**Proteome of cultured human cells infected with wild-type Toxoplasma gondii (TMTpro whole-cell) [1-341 of 9916]**

Cultured human cells were infected with wild-type Toxoplasma gondii and lysed whole for TMTpro-labelled quantification. The parasite expresses TgMAF1, an effector that tethers host mitochondria to the vacuole in which the parasite replicates. The lysate contains both host and parasite proteins.

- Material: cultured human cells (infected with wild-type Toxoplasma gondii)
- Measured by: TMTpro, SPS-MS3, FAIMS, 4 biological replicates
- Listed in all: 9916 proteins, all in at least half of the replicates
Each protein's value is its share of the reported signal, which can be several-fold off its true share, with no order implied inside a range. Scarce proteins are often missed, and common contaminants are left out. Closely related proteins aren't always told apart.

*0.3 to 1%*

| gene name | protein | matched species |
| --- | --- | --- |
| AHNAK | Neuroblast differentiation-associated protein AHNAK | Homo sapiens |
| CPS1 | Carbamoyl-phosphate synthase [ammonia], mitochondrial | Homo sapiens |
| HSPD1 | 60 kDa heat shock protein, mitochondrial | Homo sapiens |
| PLEC | Plectin | Homo sapiens |
| TGGT1_205470 | Putative translation elongation factor 2 family protein | Toxoplasma gondii |
| TGGT1_211680 | Protein disulfide-isomerase | Toxoplasma gondii |
| TGGT1_229670 | Ribosomal protein RPS23 | Toxoplasma gondii |
| TGGT1_232710 | Small ribosomal subunit protein eS1 | Toxoplasma gondii |
| TGGT1_247550 | Heat shock protein HSP60 | Toxoplasma gondii |
| TGGT1_288380 | Heat shock protein HSP90 | Toxoplasma gondii |
| TGGT1_294800A | Elongation factor 1-alpha | Toxoplasma gondii |
| TGGT1_305160 | Histone H2B | Toxoplasma gondii |
| VIM | Vimentin | Homo sapiens |

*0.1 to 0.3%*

| gene | protein name | matched species |
| --- | --- | --- |
| ACTB | Actin, cytoplasmic 1 | Homo sapiens |
| ACTN4 | Alpha-actinin-4 | Homo sapiens |
| ALDOA | Fructose-bisphosphate aldolase A | Homo sapiens |
| ATP5F1A | ATP synthase F(1) complex subunit alpha, mitochondrial | Homo sapiens |
| BAZ1B | Tyrosine-protein kinase BAZ1B | Homo sapiens |
| CALR | Calreticulin | Homo sapiens |
| DDX21 | Nucleolar RNA helicase 2 | Homo sapiens |
| DDX5 | Probable ATP-dependent RNA helicase DDX5 | Homo sapiens |
| EEF2 | Elongation factor 2 | Homo sapiens |
| FLNA | Filamin-A | Homo sapiens |
| H1-5 | Histone H1.5 | Homo sapiens |
| H2AC18/H2AC11/H2AC14/… | Histone H2A type 2-A | Homo sapiens |
| H2BC15 | Histone H2B type 1-N | Homo sapiens |
| H4C1 | Histone H4 | Homo sapiens |
| HNRNPA2B1 | Heterogeneous nuclear ribonucleoproteins A2/B1 | Homo sapiens |
| HNRNPD | Heterogeneous nuclear ribonucleoprotein D0 | Homo sapiens |
| HNRNPK | Heterogeneous nuclear ribonucleoprotein K | Homo sapiens |
| HNRNPL | Heterogeneous nuclear ribonucleoprotein L | Homo sapiens |
| HNRNPM | Heterogeneous nuclear ribonucleoprotein M | Homo sapiens |
| HNRNPU | Heterogeneous nuclear ribonucleoprotein U | Homo sapiens |
| HSP90AB1 | Heat shock protein HSP 90-beta | Homo sapiens |
| HSP90B1 | Endoplasmin | Homo sapiens |
| HSPA1A/HSPA1B | Heat shock 70 kDa protein 1A | Homo sapiens |
| HSPA5 | Endoplasmic reticulum chaperone BiP | Homo sapiens |
| HSPA8 | Heat shock cognate 71 kDa protein | Homo sapiens |
| HSPA9 | Stress-70 protein, mitochondrial | Homo sapiens |
| HSPE1 | 10 kDa heat shock protein, mitochondrial | Homo sapiens |
| KRT7 | Keratin, type II cytoskeletal 7 | Homo sapiens |
| KRT8 | Keratin, type II cytoskeletal 8 | Homo sapiens |
| LMNA | Prelamin-A/C | Homo sapiens |
| LMNB1 | Lamin-B1 | Homo sapiens |
| LRPPRC | Leucine-rich PPR motif-containing protein, mitochondrial | Homo sapiens |
| MAG1 | MAG1 protein | Toxoplasma gondii |
| MDH2 | Malate dehydrogenase, mitochondrial | Homo sapiens |
| MKI67 | Proliferation marker protein Ki-67 | Homo sapiens |
| MYH9 | Myosin-9 | Homo sapiens |
| NCL | Nucleolin | Homo sapiens |
| NONO | Non-POU domain-containing octamer-binding protein | Homo sapiens |
| NPM1 | Nucleophosmin | Homo sapiens |
| NUMA1 | Nuclear mitotic apparatus protein 1 | Homo sapiens |
| P4HB | Protein disulfide-isomerase | Homo sapiens |
| PDIA3 | Protein disulfide-isomerase A3 | Homo sapiens |
| RANBP2 | E3 SUMO-protein ligase RanBP2 | Homo sapiens |
| RPL4 | Large ribosomal subunit protein uL4 | Homo sapiens |
| SFPQ | Splicing factor, proline- and glutamine-rich | Homo sapiens |
| TGGT1_201680 | Putative eukaryotic initiation factor-3 subunit 10 | Toxoplasma gondii |
| TGGT1_204020 | Ribosomal protein RPL8 | Toxoplasma gondii |
| TGGT1_204530 | Microneme protein MIC11 | Toxoplasma gondii |
| TGGT1_205340 | 40S ribosomal protein S12 | Toxoplasma gondii |
| TGGT1_205440 | T-complex protein 1 subunit gamma | Toxoplasma gondii |
| TGGT1_205700 | peptidylprolyl isomerase | Toxoplasma gondii |
| TGGT1_207440 | Ribosomal protein RPS4 | Toxoplasma gondii |
| TGGT1_207840 | Ribosomal protein RPS17 | Toxoplasma gondii |
| TGGT1_209030 | Actin ACT1 | Toxoplasma gondii |
| TGGT1_209600 | Uncharacterized protein | Toxoplasma gondii |
| TGGT1_209950 | Putative thioredoxin | Toxoplasma gondii |
| TGGT1_214080 | Toxofilin | Toxoplasma gondii |
| TGGT1_214940 | MIC2-associated protein M2AP | Toxoplasma gondii |
| TGGT1_215470 | Ribosomal protein | Toxoplasma gondii |
| TGGT1_215590 | Succinate dehydrogenase [ubiquinone] flavoprotein subunit, mitochondrial | Toxoplasma gondii |
| TGGT1_216670 | FUSE-binding protein 2 / KH-type splicing regulatory protein | Toxoplasma gondii |
| TGGT1_216860 | RNA helicase | Toxoplasma gondii |
| TGGT1_219310 | DnaK family protein | Toxoplasma gondii |
| TGGT1_219540 | Alanine--tRNA ligase | Toxoplasma gondii |
| TGGT1_219850 | proline--tRNA ligase | Toxoplasma gondii |
| TGGT1_221210 | Peptidyl-prolyl cis-trans isomerase | Toxoplasma gondii |
| TGGT1_223050 | Ribosomal protein RPS20 | Toxoplasma gondii |
| TGGT1_224060 | protein disulfide-isomerase | Toxoplasma gondii |
| TGGT1_224850 | Polyadenylate-binding protein | Toxoplasma gondii |
| TGGT1_225930 | Triosephosphate isomerase | Toxoplasma gondii |
| TGGT1_226250 | RNA helicase | Toxoplasma gondii |
| TGGT1_226410 | EF-1 guanine nucleotide exchange domain-containing protein | Toxoplasma gondii |
| TGGT1_226830 | DnaK family protein | Toxoplasma gondii |
| TGGT1_226960 | Pyrophosphate--fructose 6-phosphate 1-phosphotransferase | Toxoplasma gondii |
| TGGT1_226970 | Small ribosomal subunit protein uS17 | Toxoplasma gondii |
| TGGT1_227360 | Ribosomal protein RPL3 | Toxoplasma gondii |
| TGGT1_229480 | Putative calcium binding protein | Toxoplasma gondii |
| TGGT1_231140 | 40S ribosomal protein S25 | Toxoplasma gondii |
| TGGT1_232230 | Ribosomal protein RPL30 | Toxoplasma gondii |
| TGGT1_232250 | Catalase | Toxoplasma gondii |
| TGGT1_232350 | L-lactate dehydrogenase | Toxoplasma gondii |
| TGGT1_233460 | SAG-related sequence SRS29B | Toxoplasma gondii |
| TGGT1_234380 | Uncharacterized protein | Toxoplasma gondii |
| TGGT1_235470 | Myosin A | Toxoplasma gondii |
| TGGT1_236040 | Fructose-bisphosphate aldolase | Toxoplasma gondii |
| TGGT1_238010 | Ribosomal protein RPL23A | Toxoplasma gondii |
| TGGT1_238050 | Nuclease and tudor domain-containing protein | Toxoplasma gondii |
| TGGT1_239100 | 40S ribosomal protein S7 | Toxoplasma gondii |
| TGGT1_243730 | Rhoptry protein ROP9 | Toxoplasma gondii |
| TGGT1_244560 | Putative heat shock protein 90 | Toxoplasma gondii |
| TGGT1_245460 | 40S ribosomal protein S8 | Toxoplasma gondii |
| TGGT1_249390 | Glutamate/leucine/phenylalanine/valine dehydrogenase family protein | Toxoplasma gondii |
| TGGT1_249900 | ADP/ATP translocase | Toxoplasma gondii |
| TGGT1_251780 | Heat shock protein | Toxoplasma gondii |
| TGGT1_251810 | Eukaryotic translation initiation factor 5A | Toxoplasma gondii |
| TGGT1_254440 | Ribosomal protein RPL12 | Toxoplasma gondii |
| TGGT1_256760 | Pyruvate kinase | Toxoplasma gondii |
| TGGT1_256990 | glycine--tRNA ligase | Toxoplasma gondii |
| TGGT1_259240 | 40S ribosomal protein S21 | Toxoplasma gondii |
| TGGT1_261570 | 60S ribosomal protein L7a | Toxoplasma gondii |
| TGGT1_262670 | 60S ribosomal protein L18a | Toxoplasma gondii |
| TGGT1_262690 | Ribosomal protein RPL27 | Toxoplasma gondii |
| TGGT1_263040 | Ribosomal protein RPS16 | Toxoplasma gondii |
| TGGT1_263050 | 60S ribosomal protein L13 | Toxoplasma gondii |
| TGGT1_263090 | 14-3-3 protein | Toxoplasma gondii |
| TGGT1_263300 | Eukaryotic porin protein | Toxoplasma gondii |
| TGGT1_264660 | SAG-related sequence SRS44 | Toxoplasma gondii |
| TGGT1_266960 | Tubulin beta chain | Toxoplasma gondii |
| TGGT1_267060 | Ribosomal protein RPL14 | Toxoplasma gondii |
| TGGT1_267400 | Ribosomal protein RPL32 | Toxoplasma gondii |
| TGGT1_268850 | phosphopyruvate hydratase | Toxoplasma gondii |
| TGGT1_269442 | Calmodulin | Toxoplasma gondii |
| TGGT1_270250 | Dense granule protein GRA1 | Toxoplasma gondii |
| TGGT1_270320 | protein-serine/threonine phosphatase | Toxoplasma gondii |
| TGGT1_270510 | asparagine--tRNA ligase | Toxoplasma gondii |
| TGGT1_273090 | Cell division protein CDC48CY | Toxoplasma gondii |
| TGGT1_273760 | Heat shock protein HSP70 | Toxoplasma gondii |
| TGGT1_275650 | Uncharacterized protein | Toxoplasma gondii |
| TGGT1_277080 | Microneme protein MIC5 | Toxoplasma gondii |
| TGGT1_277270 | NTPase II | Toxoplasma gondii |
| TGGT1_279390 | Putative proliferation-associated protein 2G4 | Toxoplasma gondii |
| TGGT1_284560 | Ribosomal protein RPL9 | Toxoplasma gondii |
| TGGT1_286420B | Putative elongation factor 1-alpha (EF-1-ALPHA) | Toxoplasma gondii |
| TGGT1_288360 | Tryptophan--tRNA ligase, cytoplasmic | Toxoplasma gondii |
| TGGT1_288650 | Dense granule protein GRA12 | Toxoplasma gondii |
| TGGT1_288720 | Ribosomal protein RPL10 | Toxoplasma gondii |
| TGGT1_290600 | Succinate--CoA ligase [ADP-forming] subunit alpha, mitochondrial | Toxoplasma gondii |
| TGGT1_290670 | Leucyl aminopeptidase LAP | Toxoplasma gondii |
| TGGT1_293180 | glutamate dehydrogenase (NADP(+)) | Toxoplasma gondii |
| TGGT1_297060 | Phosphoglycerate mutase | Toxoplasma gondii |
| TGGT1_300140 | Putative elongation factor 1-gamma | Toxoplasma gondii |
| TGGT1_308090 | Rhoptry protein ROP5 | Toxoplasma gondii |
| TGGT1_309120 | Ribosomal protein RPL4 | Toxoplasma gondii |
| TGGT1_310030 | Putative cyclase-associated protein | Toxoplasma gondii |
| TGGT1_311720 | Chaperonin protein BiP | Toxoplasma gondii |
| TGGT1_312630 | Putative anonymous antigen-1 | Toxoplasma gondii |
| TGGT1_313390 | Ribosomal protein RPL6 | Toxoplasma gondii |
| TGGT1_316400B | Tubulin alpha chain | Toxoplasma gondii |
| TGGT1_318230 | Phosphoglycerate kinase | Toxoplasma gondii |
| TGGT1_319560 | Microneme protein MIC3 | Toxoplasma gondii |
| TGGT1_320050 | Ribosomal protein RPL5 | Toxoplasma gondii |
| TOP2A | DNA topoisomerase 2-alpha | Homo sapiens |
| TPR | Nucleoprotein TPR | Homo sapiens |
| TUBA1C | Tubulin alpha-1C chain | Homo sapiens |
| VDAC1 | Non-selective voltage-gated ion channel VDAC1 | Homo sapiens |

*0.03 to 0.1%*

| gene | protein | matched species |
| --- | --- | --- |
| ADAR | Double-stranded RNA-specific adenosine deaminase | Homo sapiens |
| AIFM1 | Apoptosis-inducing factor 1, mitochondrial | Homo sapiens |
| ATP1A1 | Sodium/potassium-transporting ATPase subunit alpha-1 | Homo sapiens |
| ATP5F1B | ATP synthase F(1) complex subunit beta, mitochondrial | Homo sapiens |
| ATP5PO | ATP synthase peripheral stalk subunit OSCP, mitochondrial | Homo sapiens |
| CANX | Calnexin | Homo sapiens |
| CENPF | Centromere protein F | Homo sapiens |
| CKAP4 | Cytoskeleton-associated protein 4 | Homo sapiens |
| DDX17 | Probable ATP-dependent RNA helicase DDX17 | Homo sapiens |
| DDX23 | Probable ATP-dependent RNA helicase DDX23 | Homo sapiens |
| DHX9 | ATP-dependent RNA helicase A | Homo sapiens |
| EEF1A1/EEF1A1P5 | Elongation factor 1-alpha 1 | Homo sapiens |
| EFTUD2 | 116 kDa U5 small nuclear ribonucleoprotein component | Homo sapiens |
| ENO1 | Alpha-enolase | Homo sapiens |
| FH | Fumarate hydratase, mitochondrial | Homo sapiens |
| FLNB | Filamin-B | Homo sapiens |
| GAPDH | Glyceraldehyde-3-phosphate dehydrogenase | Homo sapiens |
| H1-2 | Histone H1.2 | Homo sapiens |
| H2BC3/H2BC17 | Histone H2B type 1-B | Homo sapiens |
| H3C15 | Histone H3.2 | Homo sapiens |
| HNRNPA1/HNRNPA1L3 | Heterogeneous nuclear ribonucleoprotein A1 | Homo sapiens |
| HNRNPAB | Heterogeneous nuclear ribonucleoprotein A/B | Homo sapiens |
| HNRNPH1 | Heterogeneous nuclear ribonucleoprotein H | Homo sapiens |
| HNRNPR | Heterogeneous nuclear ribonucleoprotein R | Homo sapiens |
| HSP90AA1 | Heat shock protein HSP 90-alpha | Homo sapiens |
| ILF3 | Interleukin enhancer-binding factor 3 | Homo sapiens |
| IMMT | MICOS complex subunit MIC60 | Homo sapiens |
| IMPDH | Inosine-5'-monophosphate dehydrogenase | Toxoplasma gondii |
| ITGB1 | Integrin beta-1 | Homo sapiens |
| KTN1 | Kinectin | Homo sapiens |
| LMNB2 | Lamin-B2 | Homo sapiens |
| LONP1 | Lon protease homolog, mitochondrial | Homo sapiens |
| LRRC59 | Leucine-rich repeat-containing protein 59 | Homo sapiens |
| MATR3 | Matrin-3 | Homo sapiens |
| NNT | NAD(P) transhydrogenase, mitochondrial | Homo sapiens |
| NOP58 | Nucleolar protein 58 | Homo sapiens |
| OXCT1 | Succinyl-CoA:3-ketoacid coenzyme A transferase 1, mitochondrial | Homo sapiens |
| PABPC1 | Polyadenylate-binding protein 1 | Homo sapiens |
| PARP1 | Poly [ADP-ribose] polymerase 1 | Homo sapiens |
| PDIA4 | Protein disulfide-isomerase A4 | Homo sapiens |
| PHB1 | Prohibitin 1 | Homo sapiens |
| PKM | Pyruvate kinase PKM | Homo sapiens |
| PPIA | Peptidyl-prolyl cis-trans isomerase A | Homo sapiens |
| PRKCSH | Glucosidase 2 subunit beta | Homo sapiens |
| PRKDC | DNA-dependent protein kinase catalytic subunit | Homo sapiens |
| PRPF8 | Pre-mRNA-processing-splicing factor 8 | Homo sapiens |
| RAB7A | Ras-related protein Rab-7a | Homo sapiens |
| RBMX | RNA-binding motif protein, X chromosome | Homo sapiens |
| RPL23 | Large ribosomal subunit protein uL14 | Homo sapiens |
| RPL3 | Large ribosomal subunit protein uL3 | Homo sapiens |
| RPL31 | Large ribosomal subunit protein eL31 | Homo sapiens |
| RPL7A | Large ribosomal subunit protein eL8 | Homo sapiens |
| RPL9 | Large ribosomal subunit protein uL6 | Homo sapiens |
| RPS10 | Small ribosomal subunit protein eS10 | Homo sapiens |
| RPS16 | Small ribosomal subunit protein uS9 | Homo sapiens |
| RPS19 | Small ribosomal subunit protein eS19 | Homo sapiens |
| RPS4X | Small ribosomal subunit protein eS4, X isoform | Homo sapiens |
| RRBP1 | Ribosome-binding protein 1 | Homo sapiens |
| SERPINH1 | Serpin H1 | Homo sapiens |
| SLC25A5 | ADP/ATP translocase 2 | Homo sapiens |
| SLC3A2 | Amino acid transporter heavy chain SLC3A2 | Homo sapiens |
| SMC1A | Structural maintenance of chromosomes protein 1A | Homo sapiens |
| SMC3 | Structural maintenance of chromosomes protein 3 | Homo sapiens |
| SNU13 | NHP2-like protein 1 | Homo sapiens |
| SPTAN1 | Spectrin alpha chain, non-erythrocytic 1 | Homo sapiens |
| SPTBN1 | Spectrin beta chain, non-erythrocytic 1 | Homo sapiens |
| SRRT | Serrate RNA effector molecule homolog | Homo sapiens |
| SRSF1 | Serine/arginine-rich splicing factor 1 | Homo sapiens |
| TAF15 | TATA-binding protein-associated factor 2N | Homo sapiens |
| TARDBP | TAR DNA-binding protein 43 | Homo sapiens |
| TCOF1 | Treacle protein | Homo sapiens |
| TFRC | Transferrin receptor protein 1 | Homo sapiens |
| TGGT1_200250 | Microneme protein MIC17A | Toxoplasma gondii |
| TGGT1_201780 | Microneme protein MIC2 | Toxoplasma gondii |
| TGGT1_203310 | Dense granule protein GRA7 | Toxoplasma gondii |
| TGGT1_204050 | subtilisin | Toxoplasma gondii |
| TGGT1_204400 | ATP synthase subunit alpha | Toxoplasma gondii |
| TGGT1_205250 | Rhoptry protein ROP18 | Toxoplasma gondii |
| TGGT1_205710 | Lysine--tRNA ligase | Toxoplasma gondii |
| TGGT1_206470 | Dihydrolipoyl dehydrogenase | Toxoplasma gondii |
| TGGT1_207620 | Pyridine nucleotide-disulfide oxidoreductase domain-containing protein | Toxoplasma gondii |
| TGGT1_208030 | Microneme protein MIC4 | Toxoplasma gondii |
| TGGT1_209910 | Histone H2B | Toxoplasma gondii |
| TGGT1_210408 | HMG (High mobility group) box domain-containing protein | Toxoplasma gondii |
| TGGT1_210690 | 40S ribosomal protein S6 | Toxoplasma gondii |
| TGGT1_211030 | Uncharacterized protein | Toxoplasma gondii |
| TGGT1_213350 | Ribosomal protein RPS15 | Toxoplasma gondii |
| TGGT1_214350 | Obg-like ATPase 1 | Toxoplasma gondii |
| TGGT1_215220 | Uncharacterized protein | Toxoplasma gondii |
| TGGT1_216000 | Alveolin domain containing intermediate filament IMC3 | Toxoplasma gondii |
| TGGT1_217680 | Uncharacterized protein | Toxoplasma gondii |
| TGGT1_217890 | Putative alkyl hydroperoxide reductase/ Thiol specific antioxidant/ Mal allergen | Toxoplasma gondii |
| TGGT1_218410 | 60S acidic ribosomal protein P0 | Toxoplasma gondii |
| TGGT1_219750 | Putative cytochrome c | Toxoplasma gondii |
| TGGT1_221380 | Alba 1 | Toxoplasma gondii |
| TGGT1_222220 | Alveolin domain containing intermediate filament IMC7 | Toxoplasma gondii |
| TGGT1_223040 | Uncharacterized protein | Toxoplasma gondii |
| TGGT1_223960 | Ubiquitin interaction motif family protein | Toxoplasma gondii |
| TGGT1_224350A | Putative aminopeptidase N | Toxoplasma gondii |
| TGGT1_225050 | Adenosylhomocysteinase | Toxoplasma gondii |
| TGGT1_225080 | Ribosomal protein RPS18 | Toxoplasma gondii |
| TGGT1_226730 | aconitate hydratase | Toxoplasma gondii |
| TGGT1_227620 | Dense granule protein GRA2 | Toxoplasma gondii |
| TGGT1_228170 | Inner membrane complex protein IMC2A | Toxoplasma gondii |
| TGGT1_229250A | Ribosomal protein RPL28 | Toxoplasma gondii |
| TGGT1_229990 | T-complex protein 1 subunit alpha | Toxoplasma gondii |
| TGGT1_230410 | Peroxiredoxin PRX3 | Toxoplasma gondii |
| TGGT1_230940 | Uncharacterized protein | Toxoplasma gondii |
| TGGT1_231640 | Alveolin domain containing intermediate filament IMC1 | Toxoplasma gondii |
| TGGT1_231850 | Serine-threonine phosophatase 2C (PP2C) | Toxoplasma gondii |
| TGGT1_232280 | Immune mapped protein 2 N-terminal domain-containing protein | Toxoplasma gondii |
| TGGT1_232300 | 40S ribosomal protein S3 | Toxoplasma gondii |
| TGGT1_232340 | protein-serine/threonine phosphatase | Toxoplasma gondii |
| TGGT1_232440 | Brf1p family coiled coil protein | Toxoplasma gondii |
| TGGT1_233480 | SAG-related sequence SRS29C | Toxoplasma gondii |
| TGGT1_235540 | Putative eukaryotic initiation factor-2 beta | Toxoplasma gondii |
| TGGT1_236540 | RNA recognition motif-containing protein | Toxoplasma gondii |
| TGGT1_236650 | RNA helicase | Toxoplasma gondii |
| TGGT1_239760 | Large ribosomal subunit protein eL22 | Toxoplasma gondii |
| TGGT1_242290 | Putative proteasome subunit alpha1 | Toxoplasma gondii |
| TGGT1_242330 | Ribosomal protein RPS5 | Toxoplasma gondii |
| TGGT1_243570 | 40S ribosomal protein S26 | Toxoplasma gondii |
| TGGT1_243710 | CCT-beta | Toxoplasma gondii |
| TGGT1_245620 | Ribosomal-ubiquitin protein RPS27A | Toxoplasma gondii |
| TGGT1_245680 | Ribosomal protein RPL21 | Toxoplasma gondii |
| TGGT1_247510 | fructose-bisphosphatase | Toxoplasma gondii |
| TGGT1_248340 | GTP-binding nuclear protein | Toxoplasma gondii |
| TGGT1_248390 | Ribosomal protein RPL26 | Toxoplasma gondii |
| TGGT1_248480 | Ribosomal protein RPS9 | Toxoplasma gondii |
| TGGT1_248810 | Nuclear factor NF7 | Toxoplasma gondii |
| TGGT1_250710 | Microneme protein MIC10 | Toxoplasma gondii |
| TGGT1_250770 | RNA helicase | Toxoplasma gondii |
| TGGT1_251500 | Eukaryotic translation initiation factor 3 subunit H | Toxoplasma gondii |
| TGGT1_253430 | asparagine synthase (glutamine-hydrolyzing) | Toxoplasma gondii |
| TGGT1_254570 | Uncharacterized protein | Toxoplasma gondii |
| TGGT1_257680 | Calmodulin | Toxoplasma gondii |
| TGGT1_261950 | ATP synthase subunit beta | Toxoplasma gondii |
| TGGT1_262380 | Elongation factor Tu | Toxoplasma gondii |
| TGGT1_262620 | RNA recognition motif-containing protein | Toxoplasma gondii |
| TGGT1_265530 | RNA recognition motif-containing protein | Toxoplasma gondii |
| TGGT1_266060 | Small ribosomal subunit protein uS2 | Toxoplasma gondii |
| TGGT1_266070 | Ribosomal protein RPL31 | Toxoplasma gondii |
| TGGT1_269180 | MIF4G domain-containing protein | Toxoplasma gondii |
| TGGT1_269190 | Glyceraldehyde-3-phosphate dehydrogenase GAPDH2 | Toxoplasma gondii |
| TGGT1_270380 | Ribosomal protein RPS13 | Toxoplasma gondii |
| TGGT1_275690 | Putative ClpB | Toxoplasma gondii |
| TGGT1_278530 | Putative multiprotein bridging factor type 1 family transcriptional co-activator | Toxoplasma gondii |
| TGGT1_283850 | peptidylprolyl isomerase | Toxoplasma gondii |
| TGGT1_287500 | CCT-theta | Toxoplasma gondii |
| TGGT1_288630 | Putative nucleosome assembly protein (NAP) | Toxoplasma gondii |
| TGGT1_289690 | Glyceraldehyde-3-phosphate dehydrogenase | Toxoplasma gondii |
| TGGT1_290290 | E1 ubiquitin-activating enzyme | Toxoplasma gondii |
| TGGT1_290660 | RNA recognition motif-containing protein | Toxoplasma gondii |
| TGGT1_291890 | Microneme protein MIC1 | Toxoplasma gondii |
| TGGT1_291930 | RNA recognition motif-containing protein | Toxoplasma gondii |
| TGGT1_292130 | Ribosomal protein RPL13A | Toxoplasma gondii |
| TGGT1_294620 | Eukaryotic translation initiation factor 3 subunit C | Toxoplasma gondii |
| TGGT1_295110 | Rhoptry protein ROP7 | Toxoplasma gondii |
| TGGT1_295350 | Nucleoside diphosphate kinase | Toxoplasma gondii |
| TGGT1_299050 | Ribosomal protein RPL17 | Toxoplasma gondii |
| TGGT1_300100 | Rhoptry neck protein RON2 | Toxoplasma gondii |
| TGGT1_301440 | non-specific serine/threonine protein kinase | Toxoplasma gondii |
| TGGT1_305520 | Small ribosomal subunit protein uS5 | Toxoplasma gondii |
| TGGT1_306060 | Rhoptry neck protein RON8 | Toxoplasma gondii |
| TGGT1_306330 | Phospholipase | Toxoplasma gondii |
| TGGT1_309210 | Putative peroxiredoxin 6 | Toxoplasma gondii |
| TGGT1_310490 | Ribosomal protein RPL27A | Toxoplasma gondii |
| TGGT1_310790 | Transmembrane protein | Toxoplasma gondii |
| TGGT1_311240 | Putative DnaJ family chaperone | Toxoplasma gondii |
| TGGT1_311400 | WD domain, G-beta repeat-containing protein | Toxoplasma gondii |
| TGGT1_311470 | Rhoptry neck protein RON5 | Toxoplasma gondii |
| TGGT1_317720 | Putative eukaryotic translation initiation factor 3 subunit 7 | Toxoplasma gondii |
| TGGT1_318410 | Putative TCP-1 chaperonin | Toxoplasma gondii |
| TGGT1_321500 | RNA recognition motif-containing protein | Toxoplasma gondii |
| TGGT1_321620 | Dynamin-related protein DRPB | Toxoplasma gondii |
| TGGT1_321680 | Hyaluronan/mRNA-binding protein domain-containing protein | Toxoplasma gondii |
| TGGT1_410360 | Putative transmembrane protein | Toxoplasma gondii |
| TOP1 | DNA topoisomerase 1 | Homo sapiens |
| TRIM28 | Transcription intermediary factor 1-beta | Homo sapiens |
| TUBB4B | Tubulin beta-4B chain | Homo sapiens |
| TUFM | Elongation factor Tu, mitochondrial | Homo sapiens |
| VCP | Transitional endoplasmic reticulum ATPase | Homo sapiens |
| VDAC2 | Non-selective voltage-gated ion channel VDAC2 | Homo sapiens |

Parasite proteins make up much of the top of the list, including chaperones (HSP90, HSP60, HSP70, BiP), protein disulfide-isomerase, translation factors, ribosomal proteins, the surface antigen SRS29B and the dense granule protein GRA1. Host vimentin, HSPD1, plectin and CPS1 remain prominent, but host protein shares are diluted by the parasite material.